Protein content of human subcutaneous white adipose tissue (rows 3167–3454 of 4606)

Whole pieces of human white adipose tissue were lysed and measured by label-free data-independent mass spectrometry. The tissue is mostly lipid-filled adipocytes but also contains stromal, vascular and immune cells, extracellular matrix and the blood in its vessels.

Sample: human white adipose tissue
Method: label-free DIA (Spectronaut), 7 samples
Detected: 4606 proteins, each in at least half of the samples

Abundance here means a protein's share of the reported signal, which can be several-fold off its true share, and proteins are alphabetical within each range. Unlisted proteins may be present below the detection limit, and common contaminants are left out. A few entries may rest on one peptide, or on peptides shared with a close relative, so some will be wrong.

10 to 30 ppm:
gene_name,protein_name
AASS,"Alpha-aminoadipic semialdehyde synthase, mitochondrial"
ABCA6,ATP-binding cassette sub-family A member 6
ABCB10,"ATP-binding cassette sub-family B member 10, mitochondrial"
ABCB8,Mitochondrial potassium channel ATP-binding subunit
ABCC6,ATP-binding cassette sub-family C member 6
ABCF3,ATP-binding cassette sub-family F member 3
ABRAXAS2,BRISC complex subunit Abraxas 2
ACE,Angiotensin-converting enzyme
ADAM9,Disintegrin and metalloproteinase domain-containing protein 9
AGT,Angiotensinogen
ALG1,Chitobiosyldiphosphodolichol beta-mannosyltransferase
ALG12,"Dol-P-Man:Man(7)GlcNAc(2)-PP-Dol alpha-1,6-mannosyltransferase"
ANP32E,Acidic leucine-rich nuclear phosphoprotein 32 family member E
APOL3,Apolipoprotein L3
APPL2,DCC-interacting protein 13-beta
ARFGAP2,ADP-ribosylation factor GTPase-activating protein 2
ASAP1,"Arf-GAP with SH3 domain, ANK repeat and PH domain-containing protein 1"
ASPSCR1,Tether containing UBX domain for GLUT4
ATP2A3,Sarcoplasmic/endoplasmic reticulum calcium ATPase 3
ATPAF2,ATP synthase mitochondrial F1 complex assembly factor 2
BAD,Bcl2-associated agonist of cell death
BCLAF1,Bcl-2-associated transcription factor 1
BCS1L,Mitochondrial chaperone BCS1
BECN1,Beclin-1
BIN2,Bridging integrator 2
BORCS7,BLOC-1-related complex subunit 7
C19orf25,UPF0449 protein C19orf25
CASP6,Caspase-6
CCDC47,PAT complex subunit CCDC47
CCDC93,Coiled-coil domain-containing protein 93
CERT1,Ceramide transfer protein
CHCHD6,MICOS complex subunit MIC25
CILP,Cartilage intermediate layer protein 1
CISD3,"CDGSH iron-sulfur domain-containing protein 3, mitochondrial"
CKAP5,Cytoskeleton-associated protein 5
CLPB,Mitochondrial disaggregase
CLPX,"ATP-dependent clpX-like chaperone, mitochondrial"
CMTM4,CKLF-like MARVEL transmembrane domain-containing protein 4
COLEC12,Collectin-12
COMMD3,COMM domain-containing protein 3
COMMD5,COMM domain-containing protein 5
COPG2,Coatomer subunit gamma-2
COX17,Cytochrome c oxidase copper chaperone
CPSF7,Cleavage and polyadenylation specificity factor subunit 7
CPT1A,"Carnitine O-palmitoyltransferase 1, liver isoform"
CRLF3,Cytokine receptor-like factor 3
CTBP2,C-terminal-binding protein 2
DCTPP1,dCTP pyrophosphatase 1
DENND10,DENN domain-containing protein 10
DFFA,DNA fragmentation factor subunit alpha
DHTKD1,2-oxoadipate dehydrogenase complex component E1
DMGDH,"Dimethylglycine dehydrogenase, mitochondrial"
DNAJA3,"DnaJ homolog subfamily A member 3, mitochondrial"
DNAJC19,Mitochondrial import inner membrane translocase subunit TIM14
DNAJC9,DnaJ homolog subfamily C member 9
DOCK10,Dedicator of cytokinesis protein 10
DOCK6,Dedicator of cytokinesis protein 6
DTD1,D-aminoacyl-tRNA deacylase 1
EIF4G3,"Isoform of O43432, Eukaryotic translation initiation factor 4 gamma 3"
ENO2,Gamma-enolase
ENOSF1,Mitochondrial enolase superfamily member 1
ENPP4,Bis(5'-adenosyl)-triphosphatase ENPP4
ENSEMBL:ENSBTAP00000024462,taurus) 47 kDa protein
ENSG00000254692,"ENSG00000254692 readthrough, Transmembrane 9 superfamily member"
EPM2A,Laforin
EPS8,Epidermal growth factor receptor kinase substrate 8
ERG,Transcriptional regulator ERG
ERGIC3,Endoplasmic reticulum-Golgi intermediate compartment protein 3
FADS3,Fatty acid desaturase 3
FAM114A2,Protein FAM114A2
FAM180B,Protein FAM180B
FAM241A,Uncharacterized protein FAM241A
FAM98A,Protein FAM98A
FARP1,"FERM, ARHGEF and pleckstrin domain-containing protein 1"
FCGR2B,Low affinity immunoglobulin gamma Fc region receptor II-b
FDX1,"Adrenodoxin, mitochondrial"
FHIP2A,FHF complex subunit HOOK interacting protein 2A
FIS1,Mitochondrial fission 1 protein
GALT,Galactose-1-phosphate uridylyltransferase
GBP1,Guanylate-binding protein 1
GCOM1,"GCOM1 readthrough, GRINL1A combined protein 15"
GDE1,Glycerophosphodiester phosphodiesterase 1
GGA1,ADP-ribosylation factor-binding protein GGA1
GIT2,ARF GTPase-activating protein GIT2
GLRX5,"Glutaredoxin-related protein 5, mitochondrial"
GOLGA7,Golgin subfamily A member 7
GOLPH3,Golgi phosphoprotein 3
GON7,EKC/KEOPS complex subunit GON7
GPNMB,Transmembrane glycoprotein NMB
GSTM4,Glutathione S-transferase Mu 4
GTF2I,General transcription factor II-I
HCLS1,Hematopoietic lineage cell-specific protein
HSPA1L,Heat shock 70 kDa protein 1-like
HSPB2,Heat shock protein beta-2
HTT,Huntingtin
IARS1,"Isoleucine--tRNA ligase, cytoplasmic"
IFIT1,Antiviral innate immune response effector IFIT1
IGHV3-49,Immunoglobulin heavy variable 3-49
IKBKG,NF-kappa-B essential modulator
INSR,Insulin receptor
IPO9,Importin-9
IQGAP2,Ras GTPase-activating-like protein IQGAP2
IQSEC1,IQ motif and SEC7 domain-containing protein 1
IRF3,Interferon regulatory factor 3
ISOC2,Isochorismatase domain-containing protein 2
ITCH,E3 ubiquitin-protein ligase Itchy homolog
ITPA,Inosine triphosphate pyrophosphatase
ITPRID2,Protein ITPRID2
JAK1,Tyrosine-protein kinase JAK1
LCMT1,Leucine carboxyl methyltransferase 1
LIMA1,LIM domain and actin-binding protein 1
LRRC40,Leucine-rich repeat-containing protein 40
LYPLA2,Acyl-protein thioesterase 2
MAP2K4,Dual specificity mitogen-activated protein kinase kinase 4
MCCC2,"Methylcrotonoyl-CoA carboxylase beta chain, mitochondrial"
MEOX1/MEOX2,Homeobox protein MOX-1
MFF,Mitochondrial fission factor
MFN1,Mitofusin-1
MFSD8,"Isoform of Q8NHS3, MFS domain-containing protein"
MICALL1,MICAL-like protein 1
MRPL41,Large ribosomal subunit protein mL41
MRPL50,Large ribosomal subunit protein mL50
MRPS27,Small ribosomal subunit protein mS27
MRPS9,Small ribosomal subunit protein uS9m
MT-ND2,NADH-ubiquinone oxidoreductase chain 2
MYO18A,Unconventional myosin-XVIIIa
MYO1E,Unconventional myosin-Ie
NAA15,"N-alpha-acetyltransferase 15, NatA auxiliary subunit"
NAALAD2,N-acetylated-alpha-linked acidic dipeptidase 2
NAV1,Neuron navigator 1
NDRG3,Protein NDRG3
NDUFA6,NADH dehydrogenase [ubiquinone] 1 alpha subcomplex subunit 6
NDUFAF2,NADH dehydrogenase [ubiquinone] 1 alpha subcomplex assembly factor 2
NFIX,Nuclear factor 1 X-type
NOTCH1,Neurogenic locus notch homolog protein 1
NOVA1,RNA-binding protein Nova-1
NT5C,"5'(3')-deoxyribonucleotidase, cytosolic type"
NUDT4B/NUDT4,Diphosphoinositol polyphosphate phosphohydrolase NUDT4B
NUMB,Protein numb homolog
OGFRL1,Opioid growth factor receptor-like protein 1
OSBPL1A,Oxysterol-binding protein-related protein 1
OSBPL8,Oxysterol-binding protein-related protein 8
OXA1L,Mitochondrial inner membrane protein OXA1L
OXR1,Oxidation resistance protein 1
OXSM,"3-oxoacyl-[acyl-carrier-protein] synthase, mitochondrial"
P3H1,Prolyl 3-hydroxylase 1
PACSIN2,Protein kinase C and casein kinase substrate in neurons protein 2
PACSIN3,Protein kinase C and casein kinase substrate in neurons protein 3
PANK4,4'-phosphopantetheine phosphatase
PAWR,PRKC apoptosis WT1 regulator protein
PBDC1,Protein PBDC1
PCNT,Pericentrin
PDLIM2,PDZ and LIM domain protein 2
PDZD2,PDZ domain-containing protein 2
PEX5,Peroxisomal targeting signal 1 receptor
PGGT1B,Geranylgeranyl transferase type-1 subunit beta
PGM2L1,"Glucose 1,6-bisphosphate synthase"
PIK3R1,Phosphatidylinositol 3-kinase regulatory subunit alpha
PIP4K2A,Phosphatidylinositol 5-phosphate 4-kinase type-2 alpha
PIP4P2,"Type 2 phosphatidylinositol 4,5-bisphosphate 4-phosphatase"
PKP4,Plakophilin-4
PLA2G2A,"Phospholipase A2, membrane associated"
PLAA,Phospholipase A-2-activating protein
PLCD3,"1-phosphatidylinositol 4,5-bisphosphate phosphodiesterase delta-3"
PLCG2,"1-phosphatidylinositol 4,5-bisphosphate phosphodiesterase gamma-2"
PLXNA4,Plexin-A4
PMM2,Phosphomannomutase 2
PNKD,Probable thioesterase PNKD
POLR2M,"DNA-directed RNA polymerase II subunit GRINL1A, isoforms 4/5"
PON1,Serum paraoxonase/arylesterase 1
PPFIBP1,Liprin-beta-1
PPP1R14B,Protein phosphatase 1 regulatory subunit 14B
PPP5C,Serine/threonine-protein phosphatase 5
PPP6C,Serine/threonine-protein phosphatase 6 catalytic subunit
PRKCE,Protein kinase C epsilon type
PRKRA,Interferon-inducible double-stranded RNA-dependent protein kinase activator A
PROS1,Vitamin K-dependent protein S
PRPF6,Pre-mRNA-processing factor 6
PRRC1,Protein PRRC1
PSIP1,PC4 and SFRS1-interacting protein
PSME3,Proteasome activator complex subunit 3
PSPH,Phosphoserine phosphatase
PSTPIP2,Proline-serine-threonine phosphatase-interacting protein 2
PTGES2,Prostaglandin E synthase 2
PTPMT1,Phosphatidylglycerophosphatase and protein-tyrosine phosphatase 1
PTPRG,Receptor-type tyrosine-protein phosphatase gamma
PTPRS,Receptor-type tyrosine-protein phosphatase S
PTRH1,Peptidyl-tRNA hydrolase
PTRH2,"Peptidyl-tRNA hydrolase 2, mitochondrial"
RAB19,Ras-related protein Rab-19
RALGAPB,Ral GTPase-activating protein subunit beta
RANBP10,Ran-binding protein 10
RBKS,Ribokinase
RBM25,RNA-binding protein 25
RCSD1,CapZ-interacting protein
REEP3,Receptor expression-enhancing protein 3
REEP5,Receptor expression-enhancing protein 5
RNASE1,Ribonuclease pancreatic
RNF126,E3 ubiquitin-protein ligase RNF126
RPL19,Large ribosomal subunit protein eL19
RPRD1B,Regulation of nuclear pre-mRNA domain-containing protein 1B
RRAGC,Ras-related GTP-binding protein C
RWDD1,RWD domain-containing protein 1
SAFB,Scaffold attachment factor B1
SAP18,Histone deacetylase complex subunit SAP18
SARNP,SAP domain-containing ribonucleoprotein
SCFD1,Sec1 family domain-containing protein 1
SDR39U1,Epimerase family protein SDR39U1
SEC63,Translocation protein SEC63 homolog
SEH1L,Nucleoporin SEH1
SERPINA4,Kallistatin
SERPINB8,Serpin B8
SHANK3,SH3 and multiple ankyrin repeat domains protein 3
SIAE,Sialate O-acetylesterase
SIRT3,"NAD-dependent protein deacetylase sirtuin-3, mitochondrial"
SLC12A4,Solute carrier family 12 member 4
SLC16A1,Monocarboxylate transporter 1
SLC22A3,Solute carrier family 22 member 3
SLC25A6,ADP/ATP translocase 3
SLC30A1,Proton-coupled zinc antiporter SLC30A1
SLC43A3,Equilibrative nucleobase transporter 1
SLK,STE20-like serine/threonine-protein kinase
SMARCA1,SWI/SNF-related matrix-associated actin-dependent regulator of chromatin subfamily A member 1
SMARCC2,SWI/SNF complex subunit SMARCC2
SMC1A,Structural maintenance of chromosomes protein 1A
SMYD2,N-lysine methyltransferase SMYD2
SMYD5,Protein-lysine N-trimethyltransferase SMYD5
SNAP29,Synaptosomal-associated protein 29
SNRPC,U1 small nuclear ribonucleoprotein C
SNX27,Sorting nexin-27
SNX4,Sorting nexin-4
SORD,Sorbitol dehydrogenase
SPCS1,Signal peptidase complex subunit 1
SPECC1L,Cytospin-A
SRP19,Signal recognition particle 19 kDa protein
SRP72,Signal recognition particle subunit SRP72
SRPRA,Signal recognition particle receptor subunit alpha
SRSF2,Serine/arginine-rich splicing factor 2
SSH3,Protein phosphatase Slingshot homolog 3
STAG1,Cohesin subunit SA-1
STARD3,"Isoform of Q14849, MENTAL domain-containing protein"
STEAP2,Metalloreductase STEAP2
STK10,Serine/threonine-protein kinase 10
STK11IP,Serine/threonine-protein kinase 11-interacting protein
STK24,Serine/threonine-protein kinase 24
STK38,Serine/threonine-protein kinase 38
STK38L,Serine/threonine-protein kinase 38-like
STX18,Syntaxin-18
SUN2,SUN domain-containing protein 2
SURF1,Surfeit locus protein 1
TAB1,TGF-beta-activated kinase 1 and MAP3K7-binding protein 1
TARS2,"Threonine--tRNA ligase, mitochondrial"
TAX1BP3,Tax1-binding protein 3
TBC1D2B,TBC1 domain family member 2B
TBCB,Tubulin-folding cofactor B
TBCE,Tubulin-specific chaperone E
THYN1,Thymocyte nuclear protein 1
TIMM10B,Mitochondrial import inner membrane translocase subunit Tim10 B
TMEM135,Transmembrane protein 135
TMEM143,Transmembrane protein 143
TMEM30A,Cell cycle control protein 50A
TMEM35B,Transmembrane protein 35B
TNFAIP2,Tumor necrosis factor alpha-induced protein 2
TOP2B,DNA topoisomerase 2-beta
TPRG1L,Tumor protein p63-regulated gene 1-like protein
TRIM16,Tripartite motif-containing protein 16
TRNT1,"CCA tRNA nucleotidyltransferase 1, mitochondrial"
TSFM,"Elongation factor Ts, mitochondrial"
TSSC4,U5 small nuclear ribonucleoprotein TSSC4
TTC1,Tetratricopeptide repeat protein 1
TUBA4A,Tubulin alpha-4A chain
TXNRD2,"Thioredoxin reductase 2, mitochondrial"
UBA2,SUMO-activating enzyme subunit 2
UBAC2,Ubiquitin-associated domain-containing protein 2
UBAP2L,Ubiquitin-associated protein 2-like
UBE2D1,Ubiquitin-conjugating enzyme E2 D1
UBE2Z,Ubiquitin-conjugating enzyme E2 Z
UGGT2,UDP-glucose:glycoprotein glucosyltransferase 2
USP24,Ubiquitin carboxyl-terminal hydrolase 24
VAMP2,Vesicle-associated membrane protein 2
VPS13A,Intermembrane lipid transfer protein VPS13A
VPS35L,VPS35 endosomal protein-sorting factor-like
VPS4A,Vacuolar protein sorting-associated protein 4A
YARS2,"Tyrosine--tRNA ligase, mitochondrial"
YBX1,Y-box-binding protein 1
ZC3H15,Zinc finger CCCH domain-containing protein 15
ZNF207,BUB3-interacting and GLEBS motif-containing protein ZNF207
ZZEF1,Zinc finger ZZ-type and EF-hand domain-containing protein 1